Proteins of Passiflora edulis embryogenic callus on control maturation medium at 14 days (rows 1–247 of 494)

Embryogenic callus of sour passion fruit (Passiflora edulis 'UENF Rio Dourado') was placed on MS maturation medium without polyethylene glycol. It was kept in the dark for seven days, then under a 16-hour photoperiod, and sampled at day 14. Proteins were identified by matching peptides to soybean (Glycine max) protein sequences, so names refer to the closest soybean homologs.

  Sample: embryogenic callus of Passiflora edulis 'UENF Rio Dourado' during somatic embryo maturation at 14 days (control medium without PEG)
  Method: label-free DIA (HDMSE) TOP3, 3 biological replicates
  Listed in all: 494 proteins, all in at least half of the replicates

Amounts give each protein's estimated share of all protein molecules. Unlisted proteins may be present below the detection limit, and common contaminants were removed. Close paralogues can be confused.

1. GLYMA_04G193400 (Glyceraldehyde-3-phosphate dehydrogenase) [I1JXG9] — 2%
2. LOC100782924 (Glyceraldehyde-3-phosphate dehydrogenase) [I1MYI8] — 1.9%
3. LOC100783318 (Alcohol dehydrogenase 1) [I1JY29] — 1.9%
4. LOC100787663 (Phosphopyruvate hydratase) [I1MQ89] — 1.7%
5. LOC100785429 (Elongation factor 1-alpha) [A0A0R0ESZ8] — 1.5%
6. LOC100811391 (E1 ubiquitin-activating enzyme) [K7KA83] — 1.4%
7. GLYMA_19G098200 (Heat shock protein 90) [K7MXK0] — 1.3%
8. LOC100794066 (UTP--glucose-1-phosphate uridylyltransferase) [I1LM73] — 1.3%
9. LOC100794095 (Glyceraldehyde-3-phosphate dehydrogenase) [I1K135] — 1.2%
10. LOC100789053 (Pyruvate decarboxylase) [A0A0R4J3M4] — 1.1%
11. GLYMA_19G190900 (Phosphopyruvate hydratase) [I1NAI7] — 1%
12. GLYMA_15G038100 (Triose-phosphate isomerase) [A0A0R0G6T3] — 1%
13. LOC100797948 (ATP synthase subunit beta) [A0A0R4J4C8] — 0.96%
14. LOC100807798 (Aldo_ket_red domain-containing protein) [I1KWT3] — 0.92%
15. GLYMA_02G005500 (Malate dehydrogenase) [I1JB84] — 0.82%
16. LOC100811955 (Aconitate hydratase) [I1LI48] — 0.81%
17. GLYMA_10G222400 (Peroxidase) [I1LDE1] — 0.76%
18. HSP90-1 (HSP90-1) [D6C4Z9] — 0.76%
19. LOC100527532 (Fructose-bisphosphate aldolase) [I1JPX8] — 0.7%
20. LOC100800194 (Pectinesterase) [I1MRL0] — 0.69%
21. LOC100170727 (L-ascorbate peroxidase) [I1LPR9] — 0.68%
22. CAT4 (Catalase-4) [O48561] — 0.67%
23. LOC100780100 (caffeate O-methyltransferase) [C6TIJ7] — 0.66%
24. GLYMA_04G080700 (Aspartate aminotransferase) [I1JUS6] — 0.65%
25. LOC100793371 (Sucrose synthase) [K7KGC7] — 0.65%
26. IDH1 (Isocitrate dehydrogenase [NADP]) [Q06197] — 0.64%
27. LOC100037452 (Pyruvate kinase) [I1N5N0] — 0.62%
28. LOC100807430 (Peroxidase) [I1L1B0] — 0.6%
29. HSP90A1 (Heat shock protein 90-1) [I1L314] — 0.57%
30. LOC100804251 (Tr-type G domain-containing protein) [I1KU21] — 0.56%
31. HSP70 (Heat shock 70 kDa protein) [P26413] — 0.56%
32. GLYMA_02G222400 (Fructose-bisphosphate aldolase) [I1JH86] — 0.55%
33. ATPA (ATP synthase subunit alpha, mitochondrial) [Q01915] — 0.54%
34. LOC100782365 (Xyloglucan endotransglucosylase/hydrolase) [I1MST0] — 0.53%
35. LOC100800550 (AAA domain-containing protein) [I1L173] — 0.52%
36. GLYMA_13G035200 (alcohol dehydrogenase) [A0A0R4J4U4] — 0.52%
37. Q42806 (Pyruvate kinase, cytosolic isozyme) — 0.52%
38. LOC100820155 (Phosphoglycerate mutase (2,3-diphosphoglycerate-independent)) [A0A0R0F2Z4] — 0.51%
39. LOC100791414 (Peroxidase) [I1JIB0] — 0.5%
40. LOC100779966 (Prohibitin) [I1KFR0] — 0.5%
41. GLYMA_06G150100 (Actin) [I1KBG2] — 0.5%
42. LOC100810230 (CN hydrolase domain-containing protein) [C6T972] — 0.5%
43. LOC100792206 (Ubiquitin) [I1NAQ2] — 0.49%
44. TUBB (Tubulin beta chain) [P28551] — 0.49%
45. GLYMA_01G057200 (Beta-glucosidase) [I1J5Z0] — 0.49%
46. LOC100807864 (Pyruvate kinase) [I1JPV5] — 0.49%
47. LOC100787358 (Peptidase A1 domain-containing protein) [I1LC49] — 0.49%
48. LOC100815836 (Pectinesterase) [I1JAV9] — 0.49%
49. LOC100798307 (Uncharacterized protein) [I1JPC5] — 0.47%
50. LOC100778196 (Ig-like domain-containing protein) [I1MCN3] — 0.47%
51. ALDH2B6 (Aldedh domain-containing protein) [K7M095] — 0.47%
52. GLYMA_05G152000 (Adenosylhomocysteinase) [I1K3S5] — 0.47%
53. EF1BGAMMA4 (EF1Bgamma class glutathione S-transferase) [I1MQS6] — 0.47%
54. LOC100807833 (5-methyltetrahydropteroyltriglutamate--homocysteine S-methyltransferase) [I1MW49] — 0.46%
55. LOC100170705 (Protein disulfide-isomerase) [I1JZ43] — 0.45%
56. LOC100779947 (5-methyltetrahydropteroyltriglutamate--homocysteine S-methyltransferase) [I1LXY1] — 0.45%
57. LOC100787210 (Adenosylhomocysteinase) [I1LN30] — 0.44%
58. GF14A (14-3-3-like protein A) [Q96450] — 0.43%
59. Mdh1 (Malate dehydrogenase) [Q9SPB8] — 0.43%
60. LOC100805946 (Cell division cycle protein 48 homolog) [K7LQC6] — 0.42%
61. GSTF13 (Glutathione transferase) [I1N104] — 0.42%
62. GLYMA_10G039000 (Succinate--CoA ligase) [I1L8G3] — 0.42%
63. LOC100818544 (Chaperonin CPN60-2, mitochondrial) [I1LCI1] — 0.41%
64. LOC100811317 (5-methyltetrahydropteroyltriglutamate--homocysteine S-methyltransferase) [K7KNT9] — 0.4%
65. LOC100819369 (RuBisCO large subunit-binding protein subunit beta, chloroplastic) [I1MJ28] — 0.4%
66. LOC100796103 (6-phosphogluconate dehydrogenase, decarboxylating) [I1KWM7] — 0.39%
67. LOC100787543 (Uncharacterized protein) [A0A0R0FH00] — 0.38%
68. LOC100790090 (RNA helicase) [A0A0R4J3G4] — 0.37%
69. LOC100808133 (Proteasome subunit beta) [A0A0R0L8P5] — 0.36%
70. ALDH2C6 (Aldedh domain-containing protein) [I1KQ30] — 0.36%
71. GLYMA_03G050100 (Ferritin) [I1JL80] — 0.35%
72. LOC100793764 (Vacuolar proton pump subunit B) [I1NF84] — 0.35%
73. GLYMA_08G165400 (Phosphoglycerate kinase) [A0A0R0IRH4] — 0.35%
74. LOC100797704 (Actin) [I1KUG6] — 0.35%
75. GLYMA_02G165000 (Pyruvate kinase C-terminal domain-containing protein) [K7K8T8] — 0.34%
76. LOC100799250 (DLH domain-containing protein) [I1KFF8] — 0.34%
77. LOC548014 (40S ribosomal protein SA) [A0A0R0J3D8] — 0.33%
78. LOC100777306 (Pyruvate dehydrogenase E1 component subunit beta) [A0A0R0G869] — 0.33%
79. LOC100816315 (UDP-arabinopyranose mutase) [I1KD37] — 0.33%
80. LOC100781142 (Actin) [I1JNK9] — 0.33%
81. LOC100812707 (Uncharacterized protein) [A0A0R4J4D6] — 0.33%
82. GLYMA_18G029100 (RL10P_insert domain-containing protein) [K7MPL5] — 0.33%
83. LOC100810088 (Aconitate hydratase) [I1M443] — 0.33%
84. GLYMA_08G211700 (Phospholipase D) [A0A0R0IQ92] — 0.32%
85. LOC100817378 (Uncharacterized protein) [I1M3P0] — 0.32%
86. rbcL (Ribulose bisphosphate carboxylase large chain) [P27066] — 0.32%
87. LOC100778506 (Aconitate hydratase) [I1LRQ4] — 0.32%
88. GLYMA_04G032600 (Glucose-6-phosphate isomerase) [I1JTB8] — 0.32%
89. GLYMA_05G219400 (ER-binding immunoglobulin protein BiP4) [I1K670] — 0.31%
90. PPC1 (Phosphoenolpyruvate carboxylase) [P51061] — 0.31%
91. GLYMA_06G005100 (Peptidyl-prolyl cis-trans isomerase) [A0A0R0JF58] — 0.31%
92. SAC1 (Actin-1) [P02581] — 0.31%
93. ALDH11A3 (Aldedh domain-containing protein) [I1MWZ7] — 0.31%
94. LOC547643 (5-methyltetrahydropteroyltriglutamate--homocysteine S-methyltransferase) [I1MKZ0] — 0.31%
95. GLYMA_13G073200 (EF1_GNE domain-containing protein) [I1LWB9] — 0.31%
96. GLYMA_07G002300 (V-ATPase 69 kDa subunit) [I1KG34] — 0.31%
97. GLYMA_08G108900 (Serine hydroxymethyltransferase) [C6ZJY7] — 0.31%
98. LOC100788702 (Protein disulfide-isomerase) [I1MA56] — 0.31%
99. LOC100499738 (Proteasome subunit beta) [C6SW24] — 0.31%
100. GLYMA_10G017100 (Pectinesterase) [A0A0R0HMZ4] — 0.3%
101. GLYMA_15G261900 (Phosphoglycerate kinase) [A0A0R0GFW6] — 0.3%
102. LOC100788717 (Sucrose synthase) [A0A0R0G163] — 0.3%
103. LOC100790268 (ATP:AMP phosphotransferase) [C6TBP8] — 0.3%
104. CAB3 (Chlorophyll a-b binding protein 3, chloroplastic) [P09756] — 0.3%
105. LOC100783188 (Malate dehydrogenase) [I1LXZ7] — 0.3%
106. LOC100806761 (Sucrose synthase) [I1L1U5] — 0.3%
107. GLYMA_04G118100 (Stress up-regulated Nod 19 protein) [A0A0R0KG65] — 0.29%
108. Cyp1 (Peptidyl-prolyl cis-trans isomerase 1) [Q8W171] — 0.29%
109. LOC100787207 (Non-reducing end alpha-L-arabinofuranosidase) [I1N8L6] — 0.29%
110. LOC100500084 (Pyr_redox_2 domain-containing protein) [A0A0R0HR30] — 0.29%
111. LOC100787202 (Lipoxygenase) [K7LPI4] — 0.28%
112. LOC100775893 (FAD-binding PCMH-type domain-containing protein) [A0A0R0G721] — 0.28%
113. LOC100815484 (Succinate--CoA ligase) [I1MQH3] — 0.28%
114. EF1Bgamma3 (EF1Bgamma class glutathione S-transferase) [C6TNT2] — 0.27%
115. GLYMA_11G021700 (S10_plectin domain-containing protein) [I1LGD6] — 0.27%
116. LOC100819824 (Triosephosphate isomerase, chloroplastic) [I1NAD0] — 0.27%
117. LOC100814039 (Heat shock 70 kDa protein, mitochondrial) [I1ME25] — 0.27%
118. GLYMA_19G242300 (Cysteine synthase) [I1NC67] — 0.27%
119. ALDH2B2 (Aldedh domain-containing protein) [I1JC17] — 0.26%
120. LOC100798680 (Cell division cycle protein 48 homolog) [I1JXA0] — 0.26%
121. LOC100784882 (UDP-arabinopyranose mutase) [A0A0R0FDT6] — 0.26%
122. GLYMA_17G045800 (Sucrose synthase) [K7MJY8] — 0.26%
123. LOC100789942 (ADP/ATP translocase) [I1MJN2] — 0.26%
124. LOC100776332 (Pyruvate decarboxylase) [A0A0R0KF48] — 0.25%
125. LOC100037475 (Calreticulin) [I1LB53] — 0.25%
126. LOC100792355 (Uncharacterized protein) [A0A0R0H0I8] — 0.25%
127. LOC100790839 ((3R)-hydroxymyristoyl-[acyl-carrier-protein] dehydratase) [I1MDV8] — 0.24%
128. GLYMA_06G078500 (Proteasome subunit beta) [I1K964] — 0.24%
129. PAE1 (Proteasome subunit alpha type-5) [Q9M4T8] — 0.24%
130. LOC100799342 (HMA domain-containing protein) [K7LKJ0] — 0.24%
131. LOC100785622 (Tubulin alpha chain) [A0A0R0HC18] — 0.24%
132. LOC100792317 (60S ribosomal protein L12) [I1L8V8] — 0.24%
133. P50346 (Large ribosomal subunit protein uL10) — 0.23%
134. LOC100815639 (Annexin) [I1KT27] — 0.23%
135. LOC100793231 (Glutamate dehydrogenase) [I1K0W4] — 0.23%
136. LOC100803239 (Ribosomal_S7 domain-containing protein) [I1JFW6] — 0.23%
137. LOC100795581 (KH type-2 domain-containing protein) [I1MQB5] — 0.23%
138. LOC100776541 (5-methyltetrahydropteroyltriglutamate--homocysteine S-methyltransferase) [I1JWK3] — 0.23%
139. LOC100802732 (Fructose-bisphosphate aldolase) [I1LEQ9] — 0.22%
140. LOC100777628 (RNA helicase) [A0A0R0FUV4] — 0.22%
141. LOC100306021 (ADP-ribosylation factor) [I1J585] — 0.22%
142. LOC100799433 (E1 ubiquitin-activating enzyme) [K7M828] — 0.22%
143. LOC100783867 (NAD(P)H dehydrogenase (quinone)) [I1LT63] — 0.22%
144. GLYMA_08G160500 (Isocitrate dehydrogenase) [A0A0R0IMT3] — 0.22%
145. LOC100789485 (Uncharacterized protein) [K7MVD3] — 0.21%
146. LOC100811514 (Aspartate aminotransferase) [I1M9F7] — 0.21%
147. LOC100796371 (Tubulin alpha chain) [I1N898] — 0.21%
148. LOC100816737 (Pyruvate dehydrogenase E1 component subunit alpha) [I1JBV5] — 0.21%
149. LOC100783173 (Malate dehydrogenase) [I1JZP0] — 0.21%
150. LOC100819937 (Peroxidase) [I1MVN5] — 0.21%
151. LOC100811995 (Uncharacterized protein) [A0A0R4J656] — 0.21%
152. LOC100807421 (Peroxidase) [I1M7N1] — 0.21%
153. LOC100809553 (Pyruvate decarboxylase) [I1M1V8] — 0.21%
154. LOC100803124 (Proteasome subunit alpha type) [I1LSZ7] — 0.21%
155. LOC100800698 (Stromal 70 kDa heat shock-related protein, chloroplastic) [I1MJU7] — 0.2%
156. GLYMA_07G074100 (Short-chain dehydrogenase/reductase) [I1KIE7] — 0.2%
157. LOC100802789 (Phosphoglucomutase (alpha-D-glucose-1,6-bisphosphate-dependent)) [I1K5M9] — 0.2%
158. GLYMA_08G115100 (Tubulin alpha chain) [I1KSD1] — 0.2%
159. LOC100796791 (Heat shock 70 kDa protein, mitochondrial) [I1KL72] — 0.2%
160. GLYMA_13G103100 (Xyloglucan endotransglucosylase/hydrolase) [A0A0R0GL47] — 0.2%
161. LOC100776903 (Aspartyl aminopeptidase) [I1JXH8] — 0.2%
162. LOC100801379 (GTP-binding nuclear protein) [A0A0R0JJA1] — 0.2%
163. GLYMA_04G221300 (Superoxide dismutase) [I1JYA9] — 0.19%
164. LOC100781246 (Pectin acetylesterase) [I1MMH6] — 0.19%
165. LOC100500015 (Cytochrome c domain-containing protein) [C6SZC5] — 0.19%
166. Q39836 (Small ribosomal subunit protein RACK1) — 0.19%
167. LOC100799108 (Proteasome subunit alpha type) [I1KTZ5] — 0.19%
168. LOC100790481 (Proteasome subunit alpha type) [I1MN39] — 0.19%
169. LOC100811654 (60S ribosomal protein L12) [C6TMB5] — 0.19%
170. ALDH12A2 (Aldedh domain-containing protein) [I1JZR8] — 0.19%
171. LOC100777153 ((S)-2-hydroxy-acid oxidase) [B0M1B1] — 0.19%
172. LOC547523 (Ferric leghemoglobin reductase-2) [O81413] — 0.19%
173. LOC100306357 (40S ribosomal protein S28) [C6SZ18] — 0.18%
174. LOC100782892 (Pectinesterase) [I1J7T0] — 0.18%
175. LOC100778498 (Proteasome subunit beta) [I1JXI9] — 0.18%
176. LOC100781710 (Phosphoenolpyruvate carboxykinase (ATP)) [I1JV14] — 0.18%
177. GLYMA_10G151900 (AAA domain-containing protein) [I1LBA2] — 0.18%
178. LOC100789494 (Adenosine kinase) [I1JPN4] — 0.18%
179. LOC100792857 (PKS_ER domain-containing protein) [I1N5R6] — 0.18%
180. LOC100813488 (Dihydrolipoyllysine-residue succinyltransferase) [I1M6P9] — 0.18%
181. UGD1 (UDP-glucose 6-dehydrogenase 1) [Q96558] — 0.17%
182. LOC100787037 (Uncharacterized protein) [I1LQL3] — 0.17%
183. LOC100818028 (Transketolase) [A0A0R4J2U8] — 0.17%
184. LOC100810990 (Alpha-MPP) [I1KGH6] — 0.17%
185. LOC100806471 (RuBisCO large subunit-binding protein subunit alpha, chloroplastic) [I1LL25] — 0.17%
186. LOC100787994 (S-adenosylmethionine synthase) [I1MHR0] — 0.16%
187. GF14B (14-3-3-like protein B) [Q96451] — 0.16%
188. GLYMA_17G053200 (RNA helicase) [A0A0R4J5N3] — 0.16%
189. LOC100815070 (Fructose-bisphosphate aldolase) [I1LZG1] — 0.16%
190. LOC100805390 (NADH-cytochrome b5 reductase) [A0A0R0KKK6] — 0.16%
191. GLYMA_13G290700 (Phosphoenolpyruvate carboxylase) [I1M3L8] — 0.16%
192. LOC100811084 (Phosphopyruvate hydratase) [I1JPW5] — 0.16%
193. LOC100816075 (Transaldolase) [I1N5E4] — 0.16%
194. LOC102664645 (Ubiquitin-like domain-containing protein) [K7MJX0] — 0.16%
195. LOC100797606 (Formate dehydrogenase, mitochondrial) [C6TDF5] — 0.16%
196. LOC100817949 (D-3-phosphoglycerate dehydrogenase) [I1KVS6] — 0.16%
197. LOC100783766 (Glutathione reductase) [I1MNX4] — 0.15%
198. LOC100787686 (CYTOSOL_AP domain-containing protein) [I1JGP8] — 0.15%
199. LOC100805786 (Transketolase) [A0A0R4J653] — 0.15%
200. LOC100782096 (Malic enzyme) [K7KRR3] — 0.15%
201. GLYMA_02G014000 (Protein disulfide-isomerase) [C6T9F8] — 0.15%
202. LOC100785606 (Enoyl-[acyl-carrier-protein] reductase [NADH], chloroplastic) [I1LIT1] — 0.15%
203. LOC100793282 (Proteasome subunit alpha type) [I1KKK0] — 0.15%
204. LOC100778831 (Iso_dh domain-containing protein) [A0A0R0HDU0] — 0.15%
205. GLYMA_03G029000 (Pectinesterase) [I1JKR7] — 0.15%
206. ALDH11A2 (Aldedh domain-containing protein) [I1MT35] — 0.15%
207. LOC100799747 (Pyruvate kinase) [A0A0R4J669] — 0.15%
208. GLYMA_07G206800 (Cysteine synthase) [I1KLU7] — 0.14%
209. LOC100778935 (Uncharacterized protein) [I1KUU1] — 0.14%
210. LOC100820387 (Proteasome subunit alpha type) [C6TG97] — 0.14%
211. GLYMA_06G145300 (Peroxidase) [A0A0R0JSG7] — 0.14%
212. GLYMA_12G153000 (Fructose-bisphosphate aldolase) [A0A0R0HCG5] — 0.14%
213. LOC100499845 (Citrulline--aspartate ligase) [I1K5P1] — 0.14%
214. GLYMA_14G152900 (Proteasome subunit beta) [A0A0R0GMQ7] — 0.14%
215. LOC100810595 (Calnexin homolog) [A0A0R0K6C1] — 0.14%
216. LOC100811247 (caffeoyl-CoA O-methyltransferase) [I1JE07] — 0.14%
217. LOC100793702 (Chlorophyll a-b binding protein, chloroplastic) [C6T8R7] — 0.14%
218. LOC100802169 (Succinate dehydrogenase [ubiquinone] flavoprotein subunit, mitochondrial) [I1JCQ7] — 0.14%
219. GLYMA_05G008100 (NADH-cytochrome b5 reductase) [I1K1F4] — 0.14%
220. GLYMA_09G004300 (Lactoylglutathione lyase) [A0A0R0I1N0] — 0.14%
221. LOC100785718 (Malic enzyme) [I1KV22] — 0.14%
222. LOC100805702 (Cysteine proteinase) [K7MNM4] — 0.14%
223. GLYMA_08G035400 (Lactoylglutathione lyase) [A0A0R0IK92] — 0.14%
224. GLYMA_17G148000 (Glutamate dehydrogenase) [A0A0R0FNT7] — 0.13%
225. GLYMA_18G251300 (Uncharacterized protein) [A0A0R4J5Y4] — 0.13%
226. LOC100794166 (H(+)-exporting diphosphatase) [A0A0R0IQF0] — 0.13%
227. GLYMA_06G012100 (NmrA-like domain-containing protein) [K7KSG5] — 0.13%
228. LOC100819264 (D-3-phosphoglycerate dehydrogenase) [I1LEI9] — 0.13%
229. LOC100819847 (Pyrophosphate--fructose 6-phosphate 1-phosphotransferase subunit alpha) [I1ND14] — 0.13%
230. LOC100798014 (Aminopeptidase) [I1K8E3] — 0.13%
231. LOC100797187 (CYTOSOL_AP domain-containing protein) [I1MT23] — 0.13%
232. LOC100807110 (Proteasome subunit alpha type) [I1J717] — 0.13%
233. LOC100791603 (Cell division cycle protein 48 homolog) [I1JPP3] — 0.13%
234. LOC100796543 (RRM domain-containing protein) [K7LP96] — 0.12%
235. P0CG89 (Histone H4) — 0.12%
236. GLYMA_07G219500 (40S ribosomal protein S17) [K7L353] — 0.12%
237. LOC100787167 (Glutamate decarboxylase) [I1JHT1] — 0.12%
238. LOC100812560 (PfkB domain-containing protein) [I1LQD7] — 0.12%
239. LOC100499863 (60S ribosomal protein L11) [A0A0R0H4Q2] — 0.12%
240. LOC100527105 (UBC core domain-containing protein) [K7MQ20] — 0.12%
241. GLYMA_19G153200 (Elongation factor Tu) [I1N9E6] — 0.12%
242. GLYMA_15G256800 (Tr-type G domain-containing protein) [I1MJ84] — 0.12%
243. LOC100779976 (HATPase_c domain-containing protein) [I1MC33] — 0.12%
244. LOC100809241 (Aminomethyltransferase) [I1MR41] — 0.12%
245. LOC100806500 (Aldo_ket_red domain-containing protein) [C6TKQ3] — 0.12%
246. LOC100806107 (Glucose-6-phosphate 1-dehydrogenase) [I1N7G1] — 0.12%
247. GLYMA_18G026000 (Clathrin heavy chain) [I1MZ13] — 0.12%

Glycolytic and fermentative enzymes head the list, including glyceraldehyde-3-phosphate dehydrogenase, enolase, alcohol dehydrogenase and pyruvate decarboxylase. Fermentative enzymes are often prominent in dense callus tissue. Cell-wall enzymes such as peroxidases, pectinesterases and a xyloglucan endotransglucosylase also rank high, alongside HSP90 and HSP70 chaperones.